Lanthionine

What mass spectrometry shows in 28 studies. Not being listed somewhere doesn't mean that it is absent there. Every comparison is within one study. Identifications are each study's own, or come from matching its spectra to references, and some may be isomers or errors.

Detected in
• blood plasma (Homo sapiens): 10 studies
• urine (Homo sapiens): 3 studies
• blood serum (Homo sapiens): 2 studies
• eggs (Aedes albopictus): 1 study
• MDCK cells (Canis lupus familiaris): 1 study
• larva (Duponchelia fovealis): 1 study
• pluripotent stem cells (Homo sapiens): 1 study
• blood serum (Homo sapiens with Plasmodium falciparum): 1 study
• liver (Homo sapiens): 1 study
• fallopian tube epithelial cells (Homo sapiens): 1 study
• ovarian cancer cells (Homo sapiens): 1 study
• skin-derived cells (Homo sapiens): 1 study
• blood plasma (Mus musculus): 1 study
• liver (Mus musculus): 1 study
• cecum (Mus musculus with Escherichia coli): 1 study
• cecal contents (Mus musculus): 1 study
• cecal contents (Mus musculus with Eggerthella lenta): 1 study
• large intestine contents (Mus musculus): 1 study
• large intestine contents (Mus musculus with Eggerthella lenta): 1 study
• small intestine contents (Mus musculus): 1 study
• small intestine contents (Mus musculus with Eggerthella lenta): 1 study
• blood serum (Mus musculus): 1 study
• hippocampus (Rattus norvegicus): 1 study
• cultured cells (Saccharomyces cerevisiae): 1 study

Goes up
• serum of patients tested for SARS-CoV-2 | mild COVID-19 vs SARS-CoV-2 negative | 1.9-fold (n=17)
• serum of patients tested for SARS-CoV-2 | moderate COVID-19 vs SARS-CoV-2 negative | 12-fold (n=15)
• serum of patients tested for SARS-CoV-2 | severe COVID-19 vs SARS-CoV-2 negative | 3.5-fold (n=15)
• liver of adult male C57BL/6 mice | high-fat diet vs chow diet | 3.9-fold (n=4)